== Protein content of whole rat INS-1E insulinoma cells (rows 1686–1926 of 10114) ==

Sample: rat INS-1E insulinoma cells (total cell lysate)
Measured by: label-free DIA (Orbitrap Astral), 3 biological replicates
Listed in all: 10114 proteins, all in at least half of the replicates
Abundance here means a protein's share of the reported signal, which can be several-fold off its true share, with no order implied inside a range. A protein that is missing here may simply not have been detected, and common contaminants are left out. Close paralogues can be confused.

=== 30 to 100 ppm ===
Aarsd1 (Alanyl-tRNA editing protein Aarsd1); Abcd3 (ATP-binding cassette sub-family D member 3); Abr (Active breakpoint cluster region-related protein); Acp2 (Lysosomal acid phosphatase); Actr10 (Actin related protein 10); Acyp2 (Acylphosphatase-2); Afg3l2 (AFG3 like matrix AAA peptidase subunit 2); Agpat4 (1-acyl-sn-glycerol-3-phosphate acyltransferase delta); Alg10b (Dol-P-Glc:Glc(2)Man(9)GlcNAc(2)-PP-Dol alpha-1,2-glucosyltransferase); Ank2 (Ankyrin 2); Ankfy1 (Ankyrin repeat and FYVE domain containing 1); Ap3s1 (Adaptor related protein complex 3 subunit sigma 1); Apeh (Acylamino-acid-releasing enzyme); Appl1 (Adaptor protein, phosphotyrosine interacting with PH domain and leucine zipper 1); Aqr (RNA helicase aquarius); Arfgap1 (ADP-ribosylation factor GTPase-activating protein 1).
Arfgef2 (Brefeldin A-inhibited guanine nucleotide-exchange protein 2); Atp1b3 (Sodium/potassium-transporting ATPase subunit beta-3); Atp9a (Phospholipid-transporting ATPase); B4galt4 (Beta-1,4-galactosyltransferase 4); Bckdk (Branched-chain alpha-ketoacid dehydrogenase kinase); Bzw1 (eIF5-mimic protein 2); C2cd5 (C2 calcium-dependent domain containing 5); Calb1 (Calbindin); Camk1 (Calcium/calmodulin-dependent protein kinase type 1); Camk4 (Calcium/calmodulin-dependent protein kinase type IV); Cast (Calpastatin); Cdk18 (Cyclin-dependent kinase 18); Cdk4 (Cyclin-dependent kinase 4); Cdk5rap3 (CDK5 regulatory subunit associated protein 3); Chm (Rab proteins geranylgeranyltransferase component A); Chmp3 (Charged multivesicular body protein 3).
Chmp5 (Charged multivesicular body protein 5); Clasp1 (Cytoplasmic linker associated protein 1); Clic5 (Chloride intracellular channel protein); Clip2 (CAP-GLY domain containing linker protein 2); Clpp (ATP-dependent Clp protease proteolytic subunit); Cnn3 (Calponin-3); Cnot9 (CCR4-NOT transcription complex subunit 9); Cnpy2 (Canopy FGF signaling regulator 2); Cntfr (Ciliary neurotrophic factor receptor subunit alpha); Commd2 (COMM domain containing 2); Cpne1 (Copine-1); Cryzl1 (Crystallin zeta like 1); Ctbp2 (C-terminal-binding protein 2); Cul4a (Cullin-4A); Cyb5r4 (Cytochrome b5 reductase 4); Cybc1 (Cytochrome b-245 chaperone 1).
Cyp20a1 (Cytochrome P450, family 20, subfamily a, polypeptide 1); Dbnl (Drebrin-like protein); Dcp1b (5'-(N(7)-methylguanosine 5'-triphospho)-[mRNA] hydrolase); Dguok (Deoxyguanosine kinase); Dnmt3a (DNA (cytosine-5)-methyltransferase 3A); Drg1 (Developmentally-regulated GTP-binding protein 1); Dynlt1 (Dynein light chain Tctex-type 1); Ecpas (Ecm29 proteasome adaptor and scaffold); Edc4 (Enhancer of mRNA-decapping protein 4); Edf1 (Endothelial differentiation-related factor 1); Eed (Polycomb protein EED); Elac2 (Zinc phosphodiesterase ELAC protein 2); Elp3 (Elongator complex protein 3); Emc8 (ER membrane protein complex subunit 8); Endog (Endonuclease); Eps15l1 (Epidermal growth factor receptor substrate 15-like 1).
Erlec1 (Endoplasmic reticulum lectin); Ermp1 (Endoplasmic reticulum metallopeptidase 1); Esd (S-formylglutathione hydrolase); Etfdh (Electron transfer flavoprotein-ubiquinone oxidoreductase, mitochondrial); Ext2 (Exostosin glycosyltransferase 2); Fam135a (Family with sequence similarity 135, member A); Fbl (rRNA 2'-O-methyltransferase fibrillarin); Fbxo41 (F-box protein 41); Fech (Ferrochelatase); Fip1l1 (Pre-mRNA 3'-end-processing factor FIP1); Flii (FLII, actin remodeling protein); Fmr1 (Fragile X messenger ribonucleoprotein 1); Gdpd1 (Lysophospholipase D GDPD1); Git1 (ARF GTPase-activating protein GIT1); Glo1 (Lactoylglutathione lyase); Gna11 (Guanine nucleotide-binding protein subunit alpha).
Gna13 (Guanine nucleotide-binding protein subunit alpha-13); Gnaz (Guanine nucleotide-binding protein G(z) subunit alpha); Gosr2 (Golgi SNAP receptor complex member 2); Gprin1 (G protein-regulated inducer of neurite outgrowth 1); Gprin3 (GPRIN family member 3); Gpx4 (Phospholipid hydroperoxide glutathione peroxidase); Grsf1 (G-rich sequence factor 1); Gstk1 (Glutathione S-transferase kappa 1); Hibadh (3-hydroxyisobutyrate dehydrogenase, mitochondrial); Hmgcs1 (Hydroxymethylglutaryl-CoA synthase, cytoplasmic); Hmgn5 (High mobility group nucleosome-binding domain-containing protein 5); Hnrnpul1 (Heterogeneous nuclear ribonucleoprotein U-like 1); Hpf1 (Histone PARylation factor 1); Hspa12a (Heat shock 70 kDa protein 12A); Hspa4l (Heat shock 70 kDa protein 4L); Htatip2 (Protein HTATIP2).
Htatsf1 (17S U2 SnRNP complex component HTATSF1); Insrr (Insulin receptor-related protein); Ints4 (Integrator complex subunit 4); Irf2bp1 (Interferon regulatory factor 2 binding protein 1); Lmf2 (Lipase maturation factor 2); Lpcat4 (Lysophosphatidylcholine acyltransferase 4); Lsm14b (LSM family member 14B); Lypla1 (Acyl-protein thioesterase 1); Lyrm4 (LYR motif containing 4); Macrod1 (Mono-ADP ribosylhydrolase 1); Map2 (Microtubule-associated protein); Mccc2 (Methylcrotonoyl-CoA carboxylase beta chain, mitochondrial); Mms19 (MMS19 nucleotide excision repair protein); Mrpl41 (Large ribosomal subunit protein mL41); Msh6 (DNA mismatch repair protein); Mt-nd2 (NADH-ubiquinone oxidoreductase chain 2).
Mta1 (Metastasis associated 1); Mthfd1l (Monofunctional C1-tetrahydrofolate synthase, mitochondrial); Mtrex (Mtr4 exosome RNA helicase); Mycbp2 (RCR-type E3 ubiquitin transferase); Naa10 (N-terminal amino-acid N(alpha)-acetyltransferase NatA); Naga (Alpha-N-acetylgalactosaminidase); Nbeal2 (Neurobeachin-like 2); Nf2 (Merlin); Nfs1 (Cysteine desulfurase); Nmt2 (Glycylpeptide N-tetradecanoyltransferase); Nptn (Neuroplastin); Nrbp1 (Nuclear receptor-binding protein); Nsdhl (Sterol-4-alpha-carboxylate 3-dehydrogenase, decarboxylating); Nudc (Nuclear migration protein nudC); Nudt2 (Bis(5'-nucleosyl)-tetraphosphatase [asymmetrical]); Nup35 (Nucleoporin NUP35).
Nup37 (Nucleoporin 37); Nup88 (Nuclear pore complex protein Nup88); Ogt (UDP-N-acetylglucosamine--peptide N-acetylglucosaminyltransferase 110 kDa subunit); Opa1 (Dynamin-like GTPase OPA1, mitochondrial); Pabpn1 (Polyadenylate-binding protein 2); Pafah1b3 (Platelet-activating factor acetylhydrolase IB subunit alpha1); Pam16 (Presequence translocase associated motor 16); Papss1 (Bifunctional 3'-phosphoadenosine 5'-phosphosulfate synthase 1); Pcyox1l (Pcyox1l protein); Pde3b (cGMP-inhibited 3',5'-cyclic phosphodiesterase 3B); Pfdn2 (Prefoldin subunit 2); Pgam5 (Serine/threonine-protein phosphatase PGAM5, mitochondrial); Pgap1 (GPI inositol-deacylase); Pick1 (PRKCA-binding protein); Pin4 (Peptidyl-prolyl cis-trans isomerase); Plp2 (Proteolipid protein 2).
Pnn (Pinin); Pnp (Purine nucleoside phosphorylase); Polr2b (DNA-directed RNA polymerase subunit beta); Polr2d (RNA polymerase II subunit D); Ppih (Peptidyl-prolyl cis-trans isomerase); Ppp1cc (Serine/threonine-protein phosphatase PP1-gamma catalytic subunit); Ppp1r21 (Protein phosphatase 1 regulatory subunit 21); Ppp1r8 (Protein phosphatase 1, regulatory subunit 8); Ppp2r5c (Serine/threonine-protein phosphatase 2A 56 kDa regulatory subunit); Ppp6r3 (Protein phosphatase 6, regulatory subunit 3); Ppt1 (Palmitoyl-protein thioesterase 1); Prcp (Lysosomal Pro-X carboxypeptidase); Prpf4 (U4/U6 small nuclear ribonucleoprotein Prp4); Prpf40a (Pre-mRNA processing factor 40 homolog A); Psmd9 (26S proteasome non-ATPase regulatory subunit 9); Psme4 (Proteasome activator complex subunit 4).
Psmg1 (Proteasome assembly chaperone 1); Ptgr3 (15-oxoprostaglandin 13-reductase); Rab5a (small monomeric GTPase); Rad21 (RAD21 cohesin complex component); Rbfox2 (RNA binding protein fox-1 homolog 2); Rbm10 (RNA binding motif protein 10); Rbm25 (RNA-binding protein 25); Rcn1 (Reticulocalbin-1); Reep6 (Receptor expression-enhancing protein 6); Rhot1 (Ras homolog gene family member T1); Riok2 (Serine/threonine-protein kinase RIO2); Rpa1 (Replication protein A subunit); Rragd (Ras-related GTP-binding protein); Safb2 (Scaffold attachment factor B2); Sart1 (U4/U6.U5 tri-snRNP-associated protein 1); Sccpdh (Saccharopine dehydrogenase-like oxidoreductase).
Scyl2 (SCY1-like protein 2); Sdhc (Succinate dehydrogenase cytochrome b560 subunit, mitochondrial); Sec24a (SEC24 homolog A, COPII coat complex component); Seh1l (Nucleoporin SEH1); Serinc3 (Serine incorporator 3); Sgta (Small glutamine rich tetratricopeptide repeat co-chaperone alpha); Sh2b2 (SH2B adapter protein 2); Sh3bgrl3 (SH3 domain-binding glutamic acid-rich-like protein 3); Sh3gl1 (Endophilin-A2); Slc25a22 (Mitochondrial glutamate carrier 1); Slc35b1 (Solute carrier family 35 member B1); Smad5 (Mothers against decapentaplegic homolog 5); Smap1 (Small ArfGAP 1); Smarca5 (SWI/SNF related, matrix associated, actin dependent regulator of chromatin, subfamily a, member 5); Smarcb1 (SWI/SNF-related matrix-associated actin-dependent regulator of chromatin subfamily B member 1); Smc2 (Structural maintenance of chromosomes protein).
Smg8 (Nonsense-mediated mRNA decay factor SMG8); Snrnp40 (U5 small nuclear ribonucleoprotein 40 kDa protein); Snx6 (Sorting nexin); Soat1 (O-acyltransferase); Sqle (Squalene monooxygenase); Srsf11 (Serine and arginine rich splicing factor 11); Stim1 (Stromal interaction molecule 1); Stk26 (non-specific serine/threonine protein kinase); Stk32c (Serine/threonine-protein kinase 32C); Stx5 (Syntaxin-5); Sumo3 (Small ubiquitin-related modifier 3); Syn1 (Synapsin-1); Syt7 (Synaptotagmin-7); Tbc1d15 (TBC1 domain family, member 15); Tbl1x (TBL1X/Y related 1); Tbrg4 (FAST kinase domain-containing protein 4).
Tes (Testin); Tjp2 (Tight junction protein 2); Tkfc (Triokinase/FMN cyclase); Tmem87a (Transmembrane protein 87A); Tmem97 (Sigma intracellular receptor 2); Tmx2 (Thioredoxin-related transmembrane protein 2); Tns3 (Tensin 3); Tomm22 (Mitochondrial import receptor subunit TOM22 homolog); Trappc3 (Trafficking protein particle complex subunit 3); Tsfm (Elongation factor Ts, mitochondrial); U2surp (U2 snRNP-associated SURP motif-containing protein); Uba5 (Ubiquitin-like modifier-activating enzyme 5); Ubl4a (Ubiquitin-like protein 4A); Ubqln1 (Ubiquilin 1); Ubtf (Nucleolar transcription factor 1); Uchl5 (Ubiquitin carboxyl-terminal hydrolase).
Unc45a (Protein unc-45 homolog A); Urgcp (Upregulator of cell proliferation); Usp15 (Ubiquitin carboxyl-terminal hydrolase); Usp4 (Ubiquitin carboxyl-terminal hydrolase 4); Usp47 (Ubiquitin carboxyl-terminal hydrolase 47); Vps11 (Vacuolar protein sorting-associated protein 11 homolog); Vps13c (Vacuolar protein sorting 13 homolog C); Vps4b (vesicle-fusing ATPase); Vps51 (Vacuolar protein sorting-associated protein 51 homolog); Vti1b (Vesicle transport through interaction with t-SNAREs homolog 1B); Vwa8 (von Willebrand factor A domain-containing protein 8); Xpo5 (Exportin-5); Yipf3 (Protein YIPF3); Yipf4 (Protein YIPF4); Zc3h15 (Zinc finger CCCH domain-containing protein 15); Zfp111 (Zinc finger protein 111).
Zfp512b (Zinc finger protein 512B).